**SM 42:1;3O**

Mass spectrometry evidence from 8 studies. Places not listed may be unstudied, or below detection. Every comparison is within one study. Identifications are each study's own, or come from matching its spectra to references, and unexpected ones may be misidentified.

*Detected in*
- whole body (Haemonchus contortus)  1 study
- A549 cells (Homo sapiens)  1 study
- A549 cells (Homo sapiens with Rickettsia parkeri)  1 study
- blood plasma (Homo sapiens)  1 study
- liver (Mus musculus)  1 study
- heart (Mus musculus)  1 study
- lung (Mus musculus)  1 study
- blood plasma (Rattus norvegicus)  1 study

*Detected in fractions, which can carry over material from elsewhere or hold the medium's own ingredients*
- skeletal muscle, mitochondria (Mus musculus)  1 study

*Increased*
- high-fat diet vs low-fat control diet, before meal [blood plasma of rats fed a high-fat diet vs blood plasma of rats fed a low-fat control diet]: 2× (n=10)
- high fat diet vs control diet, in CHCHD10 S55L heterozygous mice [heart of 75-day-old mice]: 2× (n=8)
- high fat diet vs control diet, in wild-type mice [heart of 75-day-old mice]: 1.8× (n=8)